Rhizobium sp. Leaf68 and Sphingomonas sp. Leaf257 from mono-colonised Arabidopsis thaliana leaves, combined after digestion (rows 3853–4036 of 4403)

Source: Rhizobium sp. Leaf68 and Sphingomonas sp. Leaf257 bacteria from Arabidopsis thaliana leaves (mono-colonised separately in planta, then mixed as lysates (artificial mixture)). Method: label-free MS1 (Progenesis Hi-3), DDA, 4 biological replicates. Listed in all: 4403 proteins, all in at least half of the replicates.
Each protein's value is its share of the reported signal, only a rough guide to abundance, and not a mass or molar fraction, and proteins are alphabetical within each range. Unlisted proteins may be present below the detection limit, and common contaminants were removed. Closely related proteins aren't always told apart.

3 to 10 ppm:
1736231.3.peg.1664 (Arsenate reductase (EC 1.20.4.1) glutaredoxin-coupled, glutaredoxin-like family) from Rhizobium sp. Leaf68; 1736231.3.peg.1802 (hypothetical protein) from Rhizobium sp. Leaf68; 1736231.3.peg.1857 (Thioredoxin reductase (EC 1.8.1.9)) from Rhizobium sp. Leaf68; 1736231.3.peg.1953 (Sarcosine oxidase) from Rhizobium sp. Leaf68; 1736231.3.peg.2253 (hypothetical protein) from Rhizobium sp. Leaf68; 1736231.3.peg.2680 (hypothetical protein) from Rhizobium sp. Leaf68; 1736231.3.peg.2953 (Putative inner membrane protein) from Rhizobium sp. Leaf68; 1736231.3.peg.3314 (Transcriptional regulator, GntR family) from Rhizobium sp. Leaf68; 1736231.3.peg.3491 (alpha-galactosidase (EC 3.2.1.22)) from Rhizobium sp. Leaf68; 1736231.3.peg.3715 (FIG00450953: hypothetical protein) from Rhizobium sp. Leaf68; 1736231.3.peg.3794 (Transcriptional regulator, GntR family) from Rhizobium sp. Leaf68; 1736231.3.peg.4617 (Transcriptional regulator, LacI family) from Rhizobium sp. Leaf68; 1736309.3.peg.1443 (Precorrin-3B C(17)-methyltransferase (EC 2.1.1.131)) from Sphingomonas sp. Leaf257.
1736309.3.peg.1557 (transposase Tn3 family protein) from Sphingomonas sp. Leaf257; 1736309.3.peg.1674 (hypothetical protein) from Sphingomonas sp. Leaf257; 1736309.3.peg.1777 (hypothetical protein) from Sphingomonas sp. Leaf257; 1736309.3.peg.3378 (Xylosidase/arabinosidase) from Sphingomonas sp. Leaf257; 1736309.3.peg.3618 (hypothetical protein) from Sphingomonas sp. Leaf257; 1736309.3.peg.937 (Flagellar basal-body rod protein FlgC) from Sphingomonas sp. Leaf257.

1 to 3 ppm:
1736231.3.peg.1008 from Rhizobium sp. Leaf68; 1736231.3.peg.1030 (Probable low-affinity inorganic phosphate transporter) from Rhizobium sp. Leaf68; 1736231.3.peg.1034 (FIG049039: Transcriptional regulator, LysR family) from Rhizobium sp. Leaf68; 1736231.3.peg.1060 (hypothetical protein) from Rhizobium sp. Leaf68; 1736231.3.peg.1074 (Flagellar P-ring protein FlgI) from Rhizobium sp. Leaf68; 1736231.3.peg.1086 (Protein with domain similar to flagellar basal-body rod protein FlgF) from Rhizobium sp. Leaf68; 1736231.3.peg.1147 (hypothetical protein) from Rhizobium sp. Leaf68; 1736231.3.peg.1180 (Toxin HigB / Protein kinase domain of HipA) from Rhizobium sp. Leaf68; 1736231.3.peg.1230 (Outer membrane lipoprotein Blc) from Rhizobium sp. Leaf68; 1736231.3.peg.1232 (Transcriptional regulator, RpiR family) from Rhizobium sp. Leaf68; 1736231.3.peg.1239 (Transcriptional regulator, DeoR family) from Rhizobium sp. Leaf68; 1736231.3.peg.1368 (Small protein containing transglutaminase-like domain) from Rhizobium sp. Leaf68; 1736231.3.peg.1369 (Protein containing domains DUF404, DUF407, DUF403) from Rhizobium sp. Leaf68; 1736231.3.peg.139 (Metal-dependent hydrolases of the beta-lactamase superfamily I) from Rhizobium sp. Leaf68; 1736231.3.peg.1439 (Transcriptional regulator, ArsR family) from Rhizobium sp. Leaf68.
1736231.3.peg.1484 (protein of unknown function DUF1244) from Rhizobium sp. Leaf68; 1736231.3.peg.1491 (Uncharacterized protein SMc04000) from Rhizobium sp. Leaf68; 1736231.3.peg.1532 (Nuclease inhibitor) from Rhizobium sp. Leaf68; 1736231.3.peg.1535 (Tol-Pal system-associated acyl-CoA thioesterase) from Rhizobium sp. Leaf68; 1736231.3.peg.1587 (putative lipoprotein) from Rhizobium sp. Leaf68; 1736231.3.peg.1623 (Urea ABC transporter, substrate-binding protein UrtA) from Rhizobium sp. Leaf68; 1736231.3.peg.1693 (SAM-dependent methyltransferase) from Rhizobium sp. Leaf68; 1736231.3.peg.1754 (hypothetical protein) from Rhizobium sp. Leaf68; 1736231.3.peg.1811 (Mlr2698 protein) from Rhizobium sp. Leaf68; 1736231.3.peg.183 (Ribosome association toxin RatA) from Rhizobium sp. Leaf68; 1736231.3.peg.1839 (HTH-type transcriptional regulator PetP) from Rhizobium sp. Leaf68; 1736231.3.peg.184 (DNA topology modulation protein FlaR) from Rhizobium sp. Leaf68; 1736231.3.peg.1868 (hypothetical protein) from Rhizobium sp. Leaf68; 1736231.3.peg.1869 (hypothetical protein) from Rhizobium sp. Leaf68; 1736231.3.peg.1877 (Glutathione S-transferase (EC 2.5.1.18)) from Rhizobium sp. Leaf68.
1736231.3.peg.1917 (Ethanolamine permease) from Rhizobium sp. Leaf68; 1736231.3.peg.1952 (Sarcosine oxidase) from Rhizobium sp. Leaf68; 1736231.3.peg.1981 (Acetyltransferase, GNAT family) from Rhizobium sp. Leaf68; 1736231.3.peg.2053 (Exonuclease III) from Rhizobium sp. Leaf68; 1736231.3.peg.2061 (hypothetical protein) from Rhizobium sp. Leaf68; 1736231.3.peg.2125 (Efflux ABC transporter, ATP-binding protein) from Rhizobium sp. Leaf68; 1736231.3.peg.213 (hypothetical protein) from Rhizobium sp. Leaf68; 1736231.3.peg.2183 (Undecaprenyl diphosphate synthase (EC 2.5.1.31)) from Rhizobium sp. Leaf68; 1736231.3.peg.2191 (Lipid-A-disaccharide synthase (EC 2.4.1.182)) from Rhizobium sp. Leaf68; 1736231.3.peg.228 (Cytochrome c oxidase (cbb3-type) subunit CcoP (EC 1.9.3.1)) from Rhizobium sp. Leaf68; 1736231.3.peg.2316 (Esterase/lipase) from Rhizobium sp. Leaf68; 1736231.3.peg.2327 (Putative polysaccharide deacetylase) from Rhizobium sp. Leaf68; 1736231.3.peg.2362 (Glycosyl transferase, group 1) from Rhizobium sp. Leaf68; 1736231.3.peg.2372 (Inositol-1-monophosphatase (EC 3.1.3.25)) from Rhizobium sp. Leaf68; 1736231.3.peg.2392 (MYG1 protein) from Rhizobium sp. Leaf68.
1736231.3.peg.2418 (Glutaminase (EC 3.5.1.2)) from Rhizobium sp. Leaf68; 1736231.3.peg.2434 (NAD-dependent formate dehydrogenase beta subunit) from Rhizobium sp. Leaf68; 1736231.3.peg.2460 (FIG00005326: uncharacterized protein) from Rhizobium sp. Leaf68; 1736231.3.peg.2572 (hypothetical protein) from Rhizobium sp. Leaf68; 1736231.3.peg.2575 (hypothetical protein) from Rhizobium sp. Leaf68; 1736231.3.peg.2609 (7-cyano-7-deazaguanine synthase (EC 6.3.4.20)) from Rhizobium sp. Leaf68; 1736231.3.peg.2624 (Signal transduction histidine kinase CheA) from Rhizobium sp. Leaf68; 1736231.3.peg.2626 (Methyl-accepting chemotaxis sensor/transducer protein) from Rhizobium sp. Leaf68; 1736231.3.peg.2644 (hypothetical protein) from Rhizobium sp. Leaf68; 1736231.3.peg.270 (Coproporphyrinogen III oxidase, oxygen-independent (EC 1.3.99.22)) from Rhizobium sp. Leaf68; 1736231.3.peg.2727 (ABC transporter, substrate-binding protein (cluster 3, basic aa/glutamine/opines)) from Rhizobium sp. Leaf68; 1736231.3.peg.2812 (ABC transporter, substrate-binding protein (cluster 5, nickel/peptides/opines)) from Rhizobium sp. Leaf68; 1736231.3.peg.2955 (Small molecule metabolism) from Rhizobium sp. Leaf68; 1736231.3.peg.3090 (Gamma-glutamyl-putrescine oxidase (EC1.4.3.-)) from Rhizobium sp. Leaf68; 1736231.3.peg.3104 (Transcriptional regulator FrcR for fructose utilization, ROK family) from Rhizobium sp. Leaf68.
1736231.3.peg.313 (FIG020313: hypothetical protein) from Rhizobium sp. Leaf68; 1736231.3.peg.3143 (RND efflux system, membrane fusion protein) from Rhizobium sp. Leaf68; 1736231.3.peg.3193 (hypothetical protein) from Rhizobium sp. Leaf68; 1736231.3.peg.3206 (Flp pilus assembly protein TadD, contains TPR repeat) from Rhizobium sp. Leaf68; 1736231.3.peg.3230 (Phosphonate utilization associated acetyltransferase) from Rhizobium sp. Leaf68; 1736231.3.peg.3248 (Osmoprotectant ABC transporter ATP-binding subunit YehX) from Rhizobium sp. Leaf68; 1736231.3.peg.3272 (Mlr2298 protein) from Rhizobium sp. Leaf68; 1736231.3.peg.3509 (hypothetical protein) from Rhizobium sp. Leaf68; 1736231.3.peg.3524 (5-keto-2-deoxygluconokinase (EC 2.7.1.92) / uncharacterized domain) from Rhizobium sp. Leaf68; 1736231.3.peg.3525 (Predicted transcriptional regulator of the myo-inositol catabolic operon) from Rhizobium sp. Leaf68; 1736231.3.peg.3566 (hypothetical protein) from Rhizobium sp. Leaf68; 1736231.3.peg.3664 (Mlr3248 protein) from Rhizobium sp. Leaf68; 1736231.3.peg.3676 (Positive regulator of CheA protein activity (CheW)) from Rhizobium sp. Leaf68; 1736231.3.peg.3710 (N(6)-L-threonylcarbamoyladenine synthase (EC 2.3.1.234)) from Rhizobium sp. Leaf68; 1736231.3.peg.3722 (Transcriptional regulator, MarR family) from Rhizobium sp. Leaf68.
1736231.3.peg.3764 (16S rRNA processing protein RimM) from Rhizobium sp. Leaf68; 1736231.3.peg.3780 ((2E,6E)-farnesyl diphosphate synthase (EC 2.5.1.10)) from Rhizobium sp. Leaf68; 1736231.3.peg.3786 (hypothetical protein) from Rhizobium sp. Leaf68; 1736231.3.peg.3831 (Putative periplasmic protein YibQ, distant homology with nucleoside diphosphatase and polysaccharide deacetylase) from Rhizobium sp. Leaf68; 1736231.3.peg.385 (Putative pre-16S rRNA nuclease YqgF) from Rhizobium sp. Leaf68; 1736231.3.peg.3853 (Ribosome-associated heat shock protein implicated in the recycling of the 50S subunit (S4 paralog)) from Rhizobium sp. Leaf68; 1736231.3.peg.3892 (Uncharacterized protein RSP_1104) from Rhizobium sp. Leaf68; 1736231.3.peg.3902 (Phosphoenolpyruvate synthase regulatory protein) from Rhizobium sp. Leaf68; 1736231.3.peg.3925 (FIG061771: ATP-dependent nuclease subunit A) from Rhizobium sp. Leaf68; 1736231.3.peg.3928 (tRNA threonylcarbamoyladenosine biosynthesis protein TsaE / Phosphotransferase involved in threonylcarbamoyladenosine t(6)A37 formation in tRNA) from Rhizobium sp. Leaf68; 1736231.3.peg.4048 (Glutamine synthetase type III (EC 6.3.1.2)) from Rhizobium sp. Leaf68; 1736231.3.peg.4055 (hypothetical protein) from Rhizobium sp. Leaf68; 1736231.3.peg.4065 (Capsule polysaccharide export protein) from Rhizobium sp. Leaf68; 1736231.3.peg.4073 (hypothetical protein) from Rhizobium sp. Leaf68; 1736231.3.peg.4173 (Transcriptional regulator, GntR family) from Rhizobium sp. Leaf68.
1736231.3.peg.4192 (STRUCTURAL ELEMENTS) from Rhizobium sp. Leaf68; 1736231.3.peg.4335 (Methyl-accepting chemotaxis protein) from Rhizobium sp. Leaf68; 1736231.3.peg.4343 (Histidine ammonia-lyase (EC 4.3.1.3)) from Rhizobium sp. Leaf68; 1736231.3.peg.4378 (Acyl-CoA:1-acyl-sn-glycerol-3-phosphate acyltransferase (EC 2.3.1.51)) from Rhizobium sp. Leaf68; 1736231.3.peg.4380 (Cell-division-associated, ABC-transporter-like signaling protein FtsX) from Rhizobium sp. Leaf68; 1736231.3.peg.4422 (hypothetical protein) from Rhizobium sp. Leaf68; 1736231.3.peg.4425 (Oxidoreductase, molybdopterin-binding) from Rhizobium sp. Leaf68; 1736231.3.peg.4432 (Excinuclease ABC subunit C) from Rhizobium sp. Leaf68; 1736231.3.peg.4461 (TPR domain protein, putative component of TonB system) from Rhizobium sp. Leaf68; 1736231.3.peg.4565 (hypothetical protein) from Rhizobium sp. Leaf68; 1736231.3.peg.4578 (hypothetical protein) from Rhizobium sp. Leaf68; 1736231.3.peg.4582 (hypothetical protein) from Rhizobium sp. Leaf68; 1736231.3.peg.471 (hypothetical protein) from Rhizobium sp. Leaf68; 1736231.3.peg.540 (Oxidoreductase) from Rhizobium sp. Leaf68; 1736231.3.peg.541 (Oxidoreductase) from Rhizobium sp. Leaf68.
1736231.3.peg.547 (Lipopolysaccharide export system permease protein LptF) from Rhizobium sp. Leaf68; 1736231.3.peg.591 (Efflux ABC transporter, permease/ATP-binding protein mlr7818) from Rhizobium sp. Leaf68; 1736231.3.peg.614 (Methyltransferase type 11) from Rhizobium sp. Leaf68; 1736231.3.peg.628 (Methyl-accepting chemotaxis protein) from Rhizobium sp. Leaf68; 1736231.3.peg.643 (Ferredoxin reductase) from Rhizobium sp. Leaf68; 1736231.3.peg.65 (Zinc uptake regulation protein Zur) from Rhizobium sp. Leaf68; 1736231.3.peg.716 (Predicted membrane protein (DUF2319)) from Rhizobium sp. Leaf68; 1736231.3.peg.821 (Hypothetical protein of L-Asparaginase type 2-like superfamily) from Rhizobium sp. Leaf68; 1736231.3.peg.931 (Threonylcarbamoyl-AMP synthase (EC 2.7.7.87) / SUA5 domain with internal deletion) from Rhizobium sp. Leaf68; 1736231.3.peg.971 (Acyl-homoserine lactone-binding transcriptional activator, LuxR family) from Rhizobium sp. Leaf68; 1736309.3.peg.1080 (transferase hexapeptide repeat containing protein) from Sphingomonas sp. Leaf257; 1736309.3.peg.1216 (hypothetical protein) from Sphingomonas sp. Leaf257; 1736309.3.peg.1248 (Transcriptional regulator) from Sphingomonas sp. Leaf257; 1736309.3.peg.138 (RNA binding S1 domain protein) from Sphingomonas sp. Leaf257; 1736309.3.peg.1427 (hypothetical protein) from Sphingomonas sp. Leaf257.
1736309.3.peg.1437 (Uroporphyrinogen-III methyltransferase (EC 2.1.1.107)) from Sphingomonas sp. Leaf257; 1736309.3.peg.1491 (Beta-propeller domains of methanol dehydrogenase type) from Sphingomonas sp. Leaf257; 1736309.3.peg.1605 (Transposase, mutator type) from Sphingomonas sp. Leaf257; 1736309.3.peg.1675 (hypothetical protein) from Sphingomonas sp. Leaf257; 1736309.3.peg.1702 (DnaJ-class molecular chaperone) from Sphingomonas sp. Leaf257; 1736309.3.peg.1739 (FIG004655: Polysaccharide deacetylase) from Sphingomonas sp. Leaf257; 1736309.3.peg.1760 (2-dehydro-3-deoxygalactonokinase (EC 2.7.1.58)) from Sphingomonas sp. Leaf257; 1736309.3.peg.1811 (Transcription elongation factor GreB) from Sphingomonas sp. Leaf257; 1736309.3.peg.183 (hypothetical protein) from Sphingomonas sp. Leaf257; 1736309.3.peg.1982 (beta-N-acetylglucosaminidase (EC 3.2.1.52)) from Sphingomonas sp. Leaf257; 1736309.3.peg.2043 (hypothetical protein) from Sphingomonas sp. Leaf257; 1736309.3.peg.2067 (Coupling protein VirD4, ATPase required for T-DNA transfer) from Sphingomonas sp. Leaf257; 1736309.3.peg.2137 (Transposase, IS110 and IS111A family) from Sphingomonas sp. Leaf257; 1736309.3.peg.2260 (FIG01423360: glycoside hydrolase) from Sphingomonas sp. Leaf257; 1736309.3.peg.2265 (hypothetical protein) from Sphingomonas sp. Leaf257.
1736309.3.peg.2292 (hypothetical protein) from Sphingomonas sp. Leaf257; 1736309.3.peg.2491 (Lysophospholipid transporter LplT) from Sphingomonas sp. Leaf257; 1736309.3.peg.2605 (UDP-galactopyranose mutase (EC 5.4.99.9)) from Sphingomonas sp. Leaf257; 1736309.3.peg.2617 (hypothetical protein) from Sphingomonas sp. Leaf257; 1736309.3.peg.2704 (Sialic acid-specific 9-O-acetylesterase) from Sphingomonas sp. Leaf257; 1736309.3.peg.2780 (hypothetical protein) from Sphingomonas sp. Leaf257; 1736309.3.peg.283 (hypothetical protein) from Sphingomonas sp. Leaf257; 1736309.3.peg.3027 (hypothetical protein) from Sphingomonas sp. Leaf257; 1736309.3.peg.3250 (ABC-type antimicrobial peptide transport system, ATPase component) from Sphingomonas sp. Leaf257; 1736309.3.peg.3289 (Outer membrane protein romA) from Sphingomonas sp. Leaf257; 1736309.3.peg.3465 (phage Gp37Gp68 family protein) from Sphingomonas sp. Leaf257; 1736309.3.peg.359 (hypothetical protein) from Sphingomonas sp. Leaf257; 1736309.3.peg.3623 (FIG041266: ATP-dependent nuclease subunit B) from Sphingomonas sp. Leaf257; 1736309.3.peg.3626 (tRNA threonylcarbamoyladenosine biosynthesis protein TsaE) from Sphingomonas sp. Leaf257; 1736309.3.peg.3756 (hypothetical protein) from Sphingomonas sp. Leaf257.
1736309.3.peg.3856 (16S rRNA (cytosine(967)-C(5))-methyltransferase (EC 2.1.1.176)) from Sphingomonas sp. Leaf257; 1736309.3.peg.3911 (tRNA-5-carboxymethylaminomethyl-2-thiouridine(34) synthesis protein MnmG) from Sphingomonas sp. Leaf257; 1736309.3.peg.3936 (beta-galactosidase (EC 3.2.1.23)) from Sphingomonas sp. Leaf257; 1736309.3.peg.3947 (Bll3818 protein) from Sphingomonas sp. Leaf257; 1736309.3.peg.396 (beta-galactosidase (EC 3.2.1.23)) from Sphingomonas sp. Leaf257; 1736309.3.peg.4018 (Potassium-transporting ATPase B chain (EC 3.6.3.12) (TC 3.A.3.7.1)) from Sphingomonas sp. Leaf257; 1736309.3.peg.4052 (hypothetical protein) from Sphingomonas sp. Leaf257; 1736309.3.peg.4097 (Uncharacterized aldehyde oxidase, 2Fe-2S subunit) from Sphingomonas sp. Leaf257; 1736309.3.peg.4165 (hypothetical protein) from Sphingomonas sp. Leaf257; 1736309.3.peg.4198 (hypothetical protein) from Sphingomonas sp. Leaf257; 1736309.3.peg.4219 (L-serine dehydratase, beta subunit (EC 4.3.1.17) / L-serine dehydratase, alpha subunit (EC 4.3.1.17)) from Sphingomonas sp. Leaf257; 1736309.3.peg.4238 (Inner membrane protein, KefB/KefC family) from Sphingomonas sp. Leaf257; 1736309.3.peg.4248 (hypothetical protein) from Sphingomonas sp. Leaf257; 1736309.3.peg.4277 (hypothetical protein) from Sphingomonas sp. Leaf257; 1736309.3.peg.643 (hypothetical protein) from Sphingomonas sp. Leaf257.